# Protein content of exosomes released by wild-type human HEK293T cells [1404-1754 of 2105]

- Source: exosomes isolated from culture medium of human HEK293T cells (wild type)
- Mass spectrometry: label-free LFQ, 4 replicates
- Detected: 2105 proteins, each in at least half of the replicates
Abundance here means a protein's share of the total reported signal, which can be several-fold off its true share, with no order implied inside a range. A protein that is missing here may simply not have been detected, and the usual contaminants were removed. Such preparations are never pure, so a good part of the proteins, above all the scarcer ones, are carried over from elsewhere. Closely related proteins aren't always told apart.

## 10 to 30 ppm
- AASDHPPT – L-aminoadipate-semialdehyde dehydrogenase-phosphopantetheinyl transferase [usual location: cytoplasm and cytosol]
- ABI2 – Abl interactor 2 [usual location: cytoplasm and nucleus]
- ACAN – Aggrecan core protein [usual location: secreted and extracellular space]
- ACP1 – Low molecular weight phosphotyrosine protein phosphatase [usual location: cytoplasm]
- ACTN1 – Alpha-actinin-1 [usual location: cytoplasm and cytoskeleton]
- ADAM15 – Disintegrin and metalloproteinase domain-containing protein 15 [usual location: endomembrane system and cell junction]
- ADAR – Double-stranded RNA-specific adenosine deaminase [usual location: cytoplasm and nucleus]
- ADD1 – Alpha-adducin [usual location: cytoplasm and cytoskeleton]
- ADGRL3 – Adhesion G protein-coupled receptor L3 [usual location: cell membrane and postsynaptic cell membrane]
- ADSS2 – Adenylosuccinate synthetase isozyme 2 [usual location: cytoplasm and mitochondrion]
- AHSA1 – Activator of 90 kDa heat shock protein ATPase homolog 1 [usual location: cytoplasm and cytosol]
- ALDH1B1 – Aldehyde dehydrogenase X, mitochondrial [usual location: mitochondrion]
- AMPD2 – AMP deaminase 2
- ANKRD28 – Serine/threonine-protein phosphatase 6 regulatory ankyrin repeat subunit A [usual location: nucleus and nucleoplasm]
- ANXA1 – Annexin A1 [usual location: nucleus and cytoplasm]
- AP1B1 – AP-1 complex subunit beta-1 [usual location: Golgi and cytoplasmic vesicle]
- ARL6IP4 – ADP-ribosylation factor-like protein 6-interacting protein 4 [usual location: nucleus and nucleolus]
- ARVCF – Splicing regulator ARVCF [usual location: cell junction and adherens junction]
- ASCC3 – Activating signal cointegrator 1 complex subunit 3 [usual location: nucleus and cytoplasm]
- ATP6V1E1 – V-type proton ATPase subunit E 1 [usual location: apical cell membrane and cytoplasmic vesicle]
- ATP6V1G1 – V-type proton ATPase subunit G 1 [usual location: apical cell membrane]
- AURKB – Aurora kinase B [usual location: nucleus and chromosome]
- BAIAP2 – BAR/IMD domain-containing adapter protein 2 [usual location: cytoplasm and membrane]
- BAX – Apoptosis regulator BAX [usual location: mitochondrion and cytoplasm]
- BCAM – Basal cell adhesion molecule [usual location: cell membrane]
- BLVRA – Biliverdin reductase A [usual location: cytoplasm and cytosol]
- BMPR2 – Bone morphogenetic protein receptor type-2 [usual location: cell membrane]
- BRK1 – Protein BRICK1 [usual location: cytoplasm and cytoskeleton]
- CALCOCO2 – Calcium-binding and coiled-coil domain-containing protein 2 [usual location: cytoplasm and perinuclear region]
- CAPN5 – Calpain-5
- CAPNS1 – Calpain small subunit 1 [usual location: cytoplasm and cell membrane]
- CARS1 – Cysteine--tRNA ligase, cytoplasmic [usual location: cytoplasm]
- CC2D1B – Coiled-coil and C2 domain-containing protein 1B [usual location: nucleus]
- CD58 – Lymphocyte function-associated antigen 3 [usual location: cell membrane]
- CDC42BPB – Serine/threonine-protein kinase MRCK beta [usual location: cytoplasm and cell membrane]
- CDC5L – Cell division cycle 5-like protein [usual location: nucleus and cytoplasm]
- CDK2 – Cyclin-dependent kinase 2 [usual location: cytoplasm and cytoskeleton]
- CELSR2 – Cadherin EGF LAG seven-pass G-type receptor 2 [usual location: cell membrane]
- CHSY1 – Chondroitin sulfate synthase 1 [usual location: Golgi and secreted]
- CHUK – Inhibitor of nuclear factor kappa-B kinase subunit alpha [usual location: cytoplasm and nucleus]
- CMAS – N-acylneuraminate cytidylyltransferase [usual location: nucleus]
- CMTM4 – CKLF-like MARVEL transmembrane domain-containing protein 4 [usual location: membrane]
- COPS2 – COP9 signalosome complex subunit 2 [usual location: cytoplasm and nucleus]
- CORO1B – Coronin-1B [usual location: cytoplasm and cytoskeleton]
- CP – Ceruloplasmin [usual location: secreted]
- CPM – Carboxypeptidase M [usual location: cell membrane]
- CTR9 – RNA polymerase-associated protein CTR9 homolog [usual location: nucleus]
- CTSC – Dipeptidyl peptidase 1 [usual location: lysosome]
- CTTN – Src substrate cortactin [usual location: cytoplasm and cytoskeleton]
- CXCR4 – C-X-C chemokine receptor type 4 [usual location: cell membrane and cell junction]
- CYB5R3 – NADH-cytochrome b5 reductase 3 [usual location: endoplasmic reticulum and mitochondrion]
- DARS2 – Aspartate--tRNA ligase, mitochondrial [usual location: mitochondrion]
- DBN1 – Drebrin [usual location: cytoplasm and cell projection]
- DCAF7 – DDB1- and CUL4-associated factor 7 [usual location: cytoplasm and nucleus]
- DCBLD1 – Discoidin, CUB and LCCL domain-containing protein 1 [usual location: membrane]
- DCP1A – mRNA-decapping enzyme 1A [usual location: cytoplasm and p-body]
- DCTN4 – Dynactin subunit 4 [usual location: cytoplasm and cytoskeleton]
- DCTPP1 – dCTP pyrophosphatase 1 [usual location: mitochondrion and nucleus]
- DGCR2 – Integral membrane protein DGCR2/IDD [usual location: membrane]
- DHRS7 – Dehydrogenase/reductase SDR family member 7 [usual location: endoplasmic reticulum]
- DNAJC3 – DnaJ homolog subfamily C member 3 [usual location: endoplasmic reticulum]
- DNMT1 – DNA (cytosine-5)-methyltransferase 1 [usual location: nucleus]
- DRG2 – Developmentally-regulated GTP-binding protein 2 [usual location: nucleus and cytoplasm]
- DSP – Desmoplakin [usual location: cell junction and desmosome]
- DST – Dystonin
- DSTN – Destrin
- EIF2B4 – Translation initiation factor eIF2B subunit delta [usual location: cytoplasm and cytosol]
- EIF2S1 – Eukaryotic translation initiation factor 2 subunit 1 [usual location: cytoplasm and stress granule]
- EIF4B – Eukaryotic translation initiation factor 4B
- EIF5 – Eukaryotic translation initiation factor 5 [usual location: cytoplasm]
- ELAC2 – Zinc phosphodiesterase ELAC protein 2 [usual location: mitochondrion and nucleus]
- ELOB – Elongin-B [usual location: nucleus]
- ELP2 – Elongator complex protein 2 [usual location: cytoplasm and nucleus]
- EMD – Emerin [usual location: nucleus]
- ERBB2 – Receptor tyrosine-protein kinase erbB-2 [usual location: cell membrane and cell projection]
- ERBIN – Erbin [usual location: cell junction and hemidesmosome]
- ERH – Enhancer of rudimentary homolog [usual location: nucleus]
- EXOC1 – Exocyst complex component 1 [usual location: midbody and midbody ring]
- EXOC2 – Exocyst complex component 2 [usual location: midbody and midbody ring]
- EXOC4 – Exocyst complex component 4 [usual location: midbody and midbody ring]
- EXOC7 – Exocyst complex component 7 [usual location: cytoplasm and cytosol]
- EXOC8 – Exocyst complex component 8 [usual location: cytoplasm and perinuclear region]
- EXT2 – Exostosin-2 [usual location: Golgi and endoplasmic reticulum]
- F2R – Proteinase-activated receptor 1 [usual location: cell membrane]
- FABP5 – Fatty acid-binding protein 5 [usual location: cytoplasm and nucleus]
- FAM120A – Constitutive coactivator of PPAR-gamma-like protein 1 [usual location: cytoplasm and cell membrane]
- FAM3C – Protein FAM3C [usual location: secreted and cytoplasmic vesicle]
- FBLN2 – Fibulin-2 [usual location: secreted and extracellular space]
- FLT1 – Vascular endothelial growth factor receptor 1 [usual location: cell membrane and endosome]
- FTL – Ferritin light chain [usual location: cytoplasmic vesicle and autophagosome]
- FUS – RNA-binding protein FUS [usual location: nucleus]
- FZD7 – Frizzled-7 [usual location: cell membrane and endosome membrane]
- GAA – Lysosomal alpha-glucosidase [usual location: lysosome]
- GAPVD1 – GTPase-activating protein and VPS9 domain-containing protein 1 [usual location: membrane and endosome]
- GATAD2B – Transcriptional repressor p66-beta [usual location: nucleus and chromosome]
- GEMIN5 – Gem-associated protein 5 [usual location: nucleus and nucleoplasm]
- GNAZ – Guanine nucleotide-binding protein G(z) subunit alpha [usual location: membrane]
- GNPDA1 – Glucosamine-6-phosphate deaminase 1 [usual location: cytoplasm]
- GOLIM4 – Golgi integral membrane protein 4 [usual location: Golgi and endosome membrane]
- GPR107 – Protein GPR107 [usual location: cell membrane and Golgi]
- GPS1 – COP9 signalosome complex subunit 1 [usual location: cytoplasm and nucleus]
- GPX4 – Phospholipid hydroperoxide glutathione peroxidase GPX4 [usual location: mitochondrion and cytoplasm]
- GRN – Progranulin [usual location: secreted and lysosome]
- GSTM2 – Glutathione S-transferase Mu 2 [usual location: cytoplasm]
- GSTM3 – Glutathione S-transferase Mu 3 [usual location: cytoplasm]
- GSTZ1 – Maleylacetoacetate isomerase [usual location: cytoplasm]
- GTF2I – General transcription factor II-I [usual location: cytoplasm and nucleus]
- GTF3C4 – General transcription factor 3C polypeptide 4 [usual location: nucleus]
- H2AX – Histone H2AX [usual location: nucleus and chromosome]
- HBS1L – HBS1-like protein [usual location: cytoplasm]
- HDLBP – Vigilin [usual location: cytoplasm and nucleus]
- HECTD3 – E3 ubiquitin-protein ligase HECTD3 [usual location: cytoplasm and perinuclear region]
- HERC1 – Probable E3 ubiquitin-protein ligase HERC1 [usual location: membrane and cytoplasm]
- HERC5 – E3 ISG15--protein ligase HERC5 [usual location: cytoplasm and perinuclear region]
- HEXA – Beta-hexosaminidase subunit alpha [usual location: lysosome]
- HMGB1/HMGB1P1 – High mobility group protein B1 [usual location: nucleus and chromosome]
- HNRNPF – Heterogeneous nuclear ribonucleoprotein F [usual location: nucleus and nucleoplasm]
- HNRNPH2 – Heterogeneous nuclear ribonucleoprotein H2 [usual location: nucleus and nucleoplasm]
- HTATSF1 – 17S U2 SnRNP complex component HTATSF1 [usual location: nucleus and chromosome]
- HYAL2 – Hyaluronidase-2 [usual location: cell membrane]
- HYCC1 – Hyccin [usual location: cytoplasm and cytosol]
- IDH1 – Isocitrate dehydrogenase [NADP] cytoplasmic [usual location: cytoplasm and cytosol]
- IGF2BP2 – Insulin-like growth factor 2 mRNA-binding protein 2 [usual location: nucleus and cytoplasm]
- INHBE – Inhibin beta E chain [usual location: secreted]
- INPP5A – Inositol polyphosphate-5-phosphatase A [usual location: cell membrane and cell projection]
- IPO11 – Importin-11 [usual location: cytoplasm and nucleus]
- IPO4 – Importin-4 [usual location: cytoplasm and nucleus]
- IPO9 – Importin-9 [usual location: cytoplasm and nucleus]
- ITGB3 – Integrin beta-3 [usual location: cell membrane and cell projection]
- KHSRP – Far upstream element-binding protein 2 [usual location: nucleus and cytoplasm]
- KIF11 – Kinesin-like protein KIF11 [usual location: cytoplasm and cytoskeleton]
- KIF1A – Kinesin-like protein KIF1A [usual location: cytoplasm and cytoskeleton]
- KPNA1 – Importin subunit alpha-5 [usual location: cytoplasm and nucleus]
- LIMS1 – LIM and senescent cell antigen-like-containing domain protein 1 [usual location: cell junction and focal adhesion]
- LOXL2 – Lysyl oxidase homolog 2 [usual location: secreted and extracellular space]
- LRBA – Lipopolysaccharide-responsive and beige-like anchor protein [usual location: cell membrane and endoplasmic reticulum]
- LRP2 – Low-density lipoprotein receptor-related protein 2 [usual location: apical cell membrane and endosome lumen]
- LRP6 – Low-density lipoprotein receptor-related protein 6 [usual location: cell membrane and endoplasmic reticulum]
- LRRC1 – Leucine-rich repeat-containing protein 1 [usual location: cytoplasm and membrane]
- LRRC47 – Leucine-rich repeat-containing protein 47
- LRSAM1 – E3 ubiquitin-protein ligase LRSAM1 [usual location: cytoplasm]
- MAEA – E3 ubiquitin-protein transferase MAEA [usual location: cytoplasm and nucleus]
- MAP1LC3B/MAP1LC3B2 – Microtubule-associated protein 1 light chain 3 beta [usual location: cytoplasmic vesicle and autophagosome membrane]
- MASP1/C1S – Mannan-binding lectin serine protease 1 [usual location: secreted]
- METAP1 – Methionine aminopeptidase 1 [usual location: cytoplasm]
- METRNL – Meteorin-like protein [usual location: secreted]
- MFAP3/MFAP3L – Microfibril-associated glycoprotein 3 [usual location: cell membrane]
- MID1 – E3 ubiquitin-protein ligase Midline-1 [usual location: cytoplasm and cytoskeleton]
- MMP11 – Stromelysin-3 [usual location: secreted and extracellular space]
- MMTAG2 – Multiple myeloma tumor-associated protein 2
- MPG – DNA-3-methyladenine glycosylase [usual location: cytoplasm and mitochondrion]
- MPI – Mannose-6-phosphate isomerase [usual location: cytoplasm]
- MPP1 – 55 kDa erythrocyte membrane protein [usual location: cell membrane and cell projection]
- MPP2 – MAGUK p55 subfamily member 2 [usual location: cytoplasm and cytoskeleton]
- MRC2 – C-type mannose receptor 2 [usual location: membrane]
- MTA1 – Metastasis-associated protein MTA1 [usual location: nucleus and cytoplasm]
- MYL12A/MYL12B/MYL9 – Myosin regulatory light chain 12A
- NASP – Nuclear autoantigenic sperm protein [usual location: cytoplasm and nucleus]
- NCAPG – Condensin complex subunit 3 [usual location: nucleus and cytoplasm]
- NCR3LG1 – Natural cytotoxicity triggering receptor 3 ligand 1 [usual location: cell membrane]
- NECTIN3 – Nectin-3 [usual location: cell membrane and postsynaptic cell membrane]
- NEURL4 – Neuralized-like protein 4 [usual location: cytoplasm and cytoskeleton]
- NIF3L1 – NIF3-like protein 1 [usual location: cytoplasm and nucleus]
- NLGN2 – Neuroligin-2 [usual location: cell membrane and postsynaptic cell membrane]
- NOB1 – RNA-binding protein NOB1 [usual location: nucleus]
- NOC4L – Nucleolar complex protein 4 homolog [usual location: nucleus and nucleolus]
- NOL6 – Nucleolar protein 6 [usual location: nucleus and nucleolus]
- NOP16 – Nucleolar protein 16 [usual location: nucleus and nucleolus]
- NOP58 – Nucleolar protein 58 [usual location: nucleus and nucleolus]
- NOS1AP – Carboxyl-terminal PDZ ligand of neuronal nitric oxide synthase protein [usual location: cell projection and filopodium]
- NOTCH3 – Neurogenic locus notch homolog protein 3 [usual location: cell membrane and nucleus]
- NPTX2 – Neuronal pentraxin-2 [usual location: secreted]
- NRP2 – Neuropilin-2 [usual location: membrane and secreted]
- NRXN3 – Neurexin-3-beta [usual location: presynaptic cell membrane]
- NUCB2 – Nucleobindin-2 [usual location: Golgi and membrane]
- NUMA1 – Nuclear mitotic apparatus protein 1 [usual location: nucleus and nucleoplasm]
- NUMB – Protein numb homolog [usual location: cell membrane and endosome membrane]
- OCRL – Inositol polyphosphate 5-phosphatase OCRL [usual location: cytoplasmic vesicle and phagosome membrane]
- OGA – Protein O-GlcNAcase [usual location: nucleus and cytoplasm]
- PACC1 – Proton-activated chloride channel [usual location: cell membrane]
- PAFAH1B2 – Platelet-activating factor acetylhydrolase IB subunit alpha2 [usual location: cytoplasm]
- PAK2 – Serine/threonine-protein kinase PAK 2 [usual location: cytoplasm and nucleus]
- PCDH10 – Protocadherin-10 [usual location: cell membrane]
- PCDH7 – Protocadherin-7 [usual location: cell membrane]
- PCYOX1 – Prenylcysteine oxidase 1 [usual location: lysosome]
- PDCD10 – Programmed cell death protein 10 [usual location: cytoplasm and Golgi]
- PDIA3 – Protein disulfide-isomerase A3 [usual location: endoplasmic reticulum and melanosome]
- PELI2 – E3 ubiquitin-protein ligase pellino homolog 2
- PES1 – Pescadillo homolog [usual location: nucleus and nucleolus]
- PGM3 – Phosphoacetylglucosamine mutase
- PHKA2 – Phosphorylase b kinase regulatory subunit alpha, liver isoform [usual location: cell membrane]
- PHKG2 – Phosphorylase b kinase gamma catalytic chain, liver/testis isoform
- PICALM – Phosphatidylinositol-binding clathrin assembly protein [usual location: cell membrane and membrane]
- PIP4K2A – Phosphatidylinositol 5-phosphate 4-kinase type-2 alpha [usual location: cell membrane and nucleus]
- PIP4K2C – Phosphatidylinositol 5-phosphate 4-kinase type-2 gamma [usual location: endoplasmic reticulum and cytoplasm]
- PKP4 – Plakophilin-4 [usual location: cell junction and desmosome]
- PLCD3 – 1-phosphatidylinositol 4,5-bisphosphate phosphodiesterase delta-3 [usual location: membrane and cytoplasm]
- PLCG1 – 1-phosphatidylinositol 4,5-bisphosphate phosphodiesterase gamma-1 [usual location: cell projection and lamellipodium]
- PLK1 – Serine/threonine-protein kinase PLK1 [usual location: nucleus and chromosome]
- PLOD2 – Procollagen-lysine,2-oxoglutarate 5-dioxygenase 2 [usual location: rough endoplasmic reticulum membrane]
- PLTP – Phospholipid transfer protein [usual location: secreted and nucleus]
- PLXNA2 – Plexin-A2 [usual location: cell membrane]
- PNP – Purine nucleoside phosphorylase [usual location: cytoplasm]
- PODXL2 – Podocalyxin-like protein 2 [usual location: membrane]
- POLD2 – DNA polymerase delta subunit 2 [usual location: nucleus]
- POLR1D – DNA-directed RNA polymerases I and III subunit RPAC2
- POLR2C – DNA-directed RNA polymerase II subunit RPB3 [usual location: nucleus]
- POLR2H – DNA-directed RNA polymerases I, II, and III subunit RPABC3 [usual location: nucleus and nucleolus]
- POP1 – Ribonucleases P/MRP protein subunit POP1 [usual location: nucleus and nucleolus]
- PPFIA1 – Liprin-alpha-1 [usual location: cytoplasm and cell cortex]
- PPP5C – Serine/threonine-protein phosphatase 5 [usual location: nucleus and cytoplasm]
- PPP6R3 – Serine/threonine-protein phosphatase 6 regulatory subunit 3 [usual location: cytoplasm and nucleus]
- PRKCI – Protein kinase C iota type [usual location: cytoplasm and membrane]
- PRNP – Major prion protein [usual location: cell membrane and Golgi]
- PROCR – Endothelial protein C receptor [usual location: membrane]
- PRPSAP2 – Phosphoribosyl pyrophosphate synthase-associated protein 2
- PSAP – Prosaposin [usual location: lysosome and secreted]
- PSEN1 – Presenilin-1 [usual location: endoplasmic reticulum and Golgi]
- PSME4 – Proteasome activator complex subunit 4 [usual location: cytoplasm and cytosol]
- PTPN13 – Tyrosine-protein phosphatase non-receptor type 13 [usual location: cytoplasm and cytoskeleton]
- PTPN23 – Tyrosine-protein phosphatase non-receptor type 23 [usual location: nucleus and cytoplasm]
- QRICH1 – Transcriptional regulator QRICH1 [usual location: nucleus and cytoplasm]
- RAB2B – Ras-related protein Rab-2B [usual location: cell membrane and endoplasmic reticulum]
- RAB4A – Ras-related protein Rab-4A [usual location: membrane and cytoplasm]
- RANBP9 – Ran-binding protein 9 [usual location: cytoplasm and nucleus]
- RANGAP1 – Ran GTPase-activating protein 1 [usual location: cytoplasm and nucleus]
- RASA2 – Ras GTPase-activating protein 2 [usual location: cytoplasm and perinuclear region]
- RBX1 – E3 ubiquitin-protein ligase RBX1 [usual location: cytoplasm and nucleus]
- RECK – Reversion-inducing cysteine-rich protein with Kazal motifs [usual location: cell membrane]
- REEP5 – Receptor expression-enhancing protein 5 [usual location: endoplasmic reticulum and sarcoplasmic reticulum membrane]
- RNF167 – E3 ubiquitin-protein ligase RNF167 [usual location: lysosome and endosome membrane]
- RPA2 – Replication protein A 32 kDa subunit [usual location: nucleus and pml body]
- RPL26L1 – Ribosomal protein uL24-like
- RPP30 – Ribonuclease P protein subunit p30 [usual location: nucleus and nucleolus]
- RPS6KA1 – Ribosomal protein S6 kinase alpha-1 [usual location: nucleus and cytoplasm]
- RRAGC/RRAGD – Ras-related GTP-binding protein C [usual location: cytoplasm and nucleus]
- RRP12 – RRP12-like protein [usual location: nucleus and nucleolus]
- RRP9 – U3 small nucleolar RNA-interacting protein 2 [usual location: nucleus and nucleolus]
- RRS1 – Ribosome biogenesis regulatory protein homolog [usual location: nucleus and nucleolus]
- RSPRY1 – RING finger and SPRY domain-containing protein 1 [usual location: secreted]
- SAP18 – Histone deacetylase complex subunit SAP18 [usual location: nucleus and cytoplasm]
- SBDS – Ribosome maturation protein SBDS [usual location: cytoplasm and nucleus]
- SDK1 – Protein sidekick-1 [usual location: cell membrane and synapse]
- SEC23IP – SEC23-interacting protein [usual location: cytoplasmic vesicle and copii-coated vesicle membrane]
- SEC31A – Protein transport protein Sec31A [usual location: cytoplasm and cytoplasmic vesicle]
- SEH1L – Nucleoporin SEH1 [usual location: chromosome and centromere]
- SENP3 – Sentrin-specific protease 3 [usual location: nucleus and nucleolus]
- SERPINE2 – Glia-derived nexin [usual location: secreted and extracellular space]
- SERPINF1 – Pigment epithelium-derived factor [usual location: secreted and melanosome]
- SET – Protein SET [usual location: cytoplasm and cytosol]
- SGTA – Small glutamine-rich tetratricopeptide repeat-containing protein alpha [usual location: cytoplasm and nucleus]
- SH3GL3 – Endophilin-A3 [usual location: cytoplasm and early endosome membrane]
- SLC11A2 – Natural resistance-associated macrophage protein 2 [usual location: early endosome membrane and apical cell membrane]
- SLC12A7 – Solute carrier family 12 member 7 [usual location: cell membrane]
- SLC12A9 – Solute carrier family 12 member 9 [usual location: cell membrane and lysosome]
- SLC16A10 – Monocarboxylate transporter 10 [usual location: cell membrane and basolateral cell membrane]
- SLC20A2 – Sodium-dependent phosphate transporter 2 [usual location: cell membrane and apical cell membrane]
- SLC25A5 – ADP/ATP translocase 2 [usual location: mitochondrion and membrane]
- SLC26A2 – Sulfate transporter [usual location: cell membrane and apical cell membrane]
- SLC29A2 – Equilibrative nucleoside transporter 2 [usual location: apical cell membrane and basolateral cell membrane]
- SLC31A1 – High affinity copper uptake protein 1 [usual location: cell membrane and early endosome membrane]
- SLC38A9 – Neutral amino acid transporter 9 [usual location: lysosome and late endosome membrane]
- SLC43A1 – Large neutral amino acids transporter small subunit 3 [usual location: cell membrane and apical cell membrane]
- SLC7A6 – Y+L amino acid transporter 2 [usual location: cell membrane]
- SLK – STE20-like serine/threonine-protein kinase [usual location: cytoplasm]
- SMAD5 – Mothers against decapentaplegic homolog 5 [usual location: cytoplasm and nucleus]
- SMARCA4 – SWI/SNF-related matrix-associated actin-dependent regulator of chromatin subfamily A member 4 [usual location: nucleus]
- SMARCA5 – SWI/SNF-related matrix-associated actin-dependent regulator of chromatin subfamily A member 5 [usual location: nucleus and chromosome]
- SMARCE1 – SWI/SNF-related matrix-associated actin-dependent regulator of chromatin subfamily E member 1 [usual location: nucleus]
- SMC1A – Structural maintenance of chromosomes protein 1A [usual location: nucleus and chromosome]
- SMCHD1 – Structural maintenance of chromosomes flexible hinge domain-containing protein 1 [usual location: chromosome]
- SMN1 – Survival motor neuron protein [usual location: nucleus and gem]
- SMU1 – WD40 repeat-containing protein SMU1 [usual location: cytoplasm and nucleus]
- SMURF1 – E3 ubiquitin-protein ligase SMURF1 [usual location: cytoplasm and cell membrane]
- SMURF2 – E3 ubiquitin-protein ligase SMURF2 [usual location: nucleus and cytoplasm]
- SNAP29 – Synaptosomal-associated protein 29 [usual location: cytoplasm and Golgi]
- SNF8 – Vacuolar-sorting protein SNF8 [usual location: cytoplasm and endosome membrane]
- SNRPA1 – U2 small nuclear ribonucleoprotein A' [usual location: nucleus]
- SNX3 – Sorting nexin-3 [usual location: early endosome and cytoplasmic vesicle]
- SNX9 – Sorting nexin-9 [usual location: cytoplasmic vesicle membrane and cell membrane]
- SON – Protein SON [usual location: nucleus]
- SPAG9 – C-Jun-amino-terminal kinase-interacting protein 4 [usual location: cytoplasm and perinuclear region]
- SPART – Spartin [usual location: cytoplasm and midbody]
- SPINT2 – Kunitz-type protease inhibitor 2 [usual location: cell membrane and cytoplasm]
- SPNS1 – Protein spinster homolog 1 [usual location: lysosome and mitochondrion]
- SPRYD7 – SPRY domain-containing protein 7
- SPTLC1 – Serine palmitoyltransferase 1 [usual location: endoplasmic reticulum]
- SQSTM1 – Sequestosome-1 [usual location: cytoplasmic vesicle and autophagosome]
- SREK1 – Splicing regulatory glutamine/lysine-rich protein 1 [usual location: nucleus]
- SRP9 – Signal recognition particle 9 kDa protein [usual location: cytoplasm]
- STARD3NL – STARD3 N-terminal-like protein [usual location: late endosome membrane]
- STK10 – Serine/threonine-protein kinase 10 [usual location: cell membrane]
- STRN4 – Striatin-4 [usual location: cytoplasm]
- STX10 – Syntaxin-10 [usual location: Golgi]
- STX2 – Syntaxin-2 [usual location: membrane]
- STX8 – Syntaxin-8 [usual location: membrane]
- SURF6 – Surfeit locus protein 6 [usual location: nucleus and nucleoplasm]
- SYT1 – Synaptotagmin-1 [usual location: cytoplasmic vesicle and secretory vesicle membrane]
- TARS2 – Threonine--tRNA ligase, mitochondrial [usual location: mitochondrion]
- TBC1D10A – TBC1 domain family member 10A [usual location: cell projection and microvillus]
- TBCE – Tubulin-specific chaperone E [usual location: cytoplasm and cytoskeleton]
- TCAF1 – TRPM8 channel-associated factor 1 [usual location: cell membrane]
- TCOF1 – Treacle protein [usual location: nucleus and nucleolus]
- TGFBR1 – TGF-beta receptor type-1 [usual location: cell membrane and cell junction]
- THOC6 – THO complex subunit 6 [usual location: nucleus]
- TLE3 – Transducin-like enhancer protein 3 [usual location: nucleus]
- TM7SF3 – Transmembrane 7 superfamily member 3 [usual location: cell membrane]
- TMED4 – Transmembrane emp24 domain-containing protein 4 [usual location: endoplasmic reticulum]
- TMEFF1 – Tomoregulin-1 [usual location: cell membrane]
- TMEM198 – Transmembrane protein 198 [usual location: membrane and cell membrane]
- TMPO – Lamina-associated polypeptide 2, isoform alpha [usual location: nucleus and chromosome]
- TMSB15B/TMSB15A – Thymosin beta-15B [usual location: cytoplasm and cytoskeleton]
- TNFRSF10D – Tumor necrosis factor receptor superfamily member 10D [usual location: membrane]
- TRA2A – Transformer-2 protein homolog alpha [usual location: nucleus]
- TRAPPC11 – Trafficking protein particle complex subunit 11 [usual location: Golgi]
- TRAPPC8 – Trafficking protein particle complex subunit 8 [usual location: Golgi]
- TRIP13 – Pachytene checkpoint protein 2 homolog
- TRMT6 – tRNA (adenine(58)-N(1))-methyltransferase non-catalytic subunit TRM6 [usual location: nucleus]
- TRMT61A – tRNA (adenine(58)-N(1))-methyltransferase catalytic subunit TRMT61A [usual location: nucleus]
- TSNAX – Translin-associated protein X [usual location: cytoplasm and perinuclear region]
- TSSC4 – U5 small nuclear ribonucleoprotein TSSC4 [usual location: nucleus and cytoplasm]
- TTC13 – Tetratricopeptide repeat protein 13
- TUBB1 – Tubulin beta-1 chain [usual location: cytoplasm and cytoskeleton]
- TUBB3 – Tubulin beta-3 chain [usual location: cytoplasm and cytoskeleton]
- TVP23C/TVP23B – Golgi apparatus membrane protein TVP23 homolog C [usual location: membrane]
- UBE2O – (E3-independent) E2 ubiquitin-conjugating enzyme [usual location: cytoplasm and nucleus]
- UBE3C – Ubiquitin-protein ligase E3C
- UBTD2 – Ubiquitin domain-containing protein 2 [usual location: cytoplasm]
- UEVLD – Ubiquitin-conjugating enzyme E2 variant 3
- UFL1 – E3 UFM1-protein ligase 1 [usual location: endoplasmic reticulum and cytoplasm]
- USO1 – General vesicular transport factor p115 [usual location: cytoplasm and cytosol]
- USP14 – Ubiquitin carboxyl-terminal hydrolase 14 [usual location: cytoplasm and cell membrane]
- USP24 – Ubiquitin carboxyl-terminal hydrolase 24
- USP5 – Ubiquitin carboxyl-terminal hydrolase 5 [usual location: cytoplasm and stress granule]
- USP7 – Ubiquitin carboxyl-terminal hydrolase 7 [usual location: nucleus and cytoplasm]
- VAC14 – Protein VAC14 homolog [usual location: endosome membrane and microsome membrane]
- VAMP4 – Vesicle-associated membrane protein 4 [usual location: Golgi]
- VANGL2 – Vang-like protein 2 [usual location: cell membrane]
- VAPA – Vesicle-associated membrane protein-associated protein A [usual location: endoplasmic reticulum and cell membrane]
- WASF1 – Actin-binding protein WASF1 [usual location: cytoplasm and cytoskeleton]
- WDR48 – WD repeat-containing protein 48 [usual location: nucleus and cytoplasm]
- WLS – Protein wntless homolog [usual location: Golgi and cytoplasmic vesicle membrane]
- WRNIP1 – ATPase WRNIP1 [usual location: nucleus and cytoplasm]
- WWP2 – NEDD4-like E3 ubiquitin-protein ligase WWP2 [usual location: nucleus]
- XPNPEP1 – Xaa-Pro aminopeptidase 1 [usual location: cytoplasm and cytosol]
- XPO5 – Exportin-5 [usual location: nucleus and cytoplasm]
- YBX3 – Y-box-binding protein 3 [usual location: cytoplasm and nucleus]
- ZDHHC20 – Palmitoyltransferase ZDHHC20 [usual location: Golgi and cell membrane]
- ZFPL1 – Zinc finger protein-like 1 [usual location: Golgi]
- ZNF598 – E3 ubiquitin-protein ligase ZNF598 [usual location: cytoplasm and cytosol]
- ZYX – Zyxin [usual location: cytoplasm and cytoskeleton]